## V5IGM5, Putative tick cistatins 1 in Ixodes ricinus

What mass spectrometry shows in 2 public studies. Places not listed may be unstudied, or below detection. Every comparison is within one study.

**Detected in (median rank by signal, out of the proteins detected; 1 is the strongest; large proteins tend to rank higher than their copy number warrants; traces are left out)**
midgut [#160 of 510 (2 studies, 130 to 190)]

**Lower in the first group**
midgut of Ixodes ricinus nymphs | two days of feeding vs unfed | quantified only in unfed (n=3)
midgut of Ixodes ricinus nymphs | fully fed vs unfed | quantified only in unfed (n=3)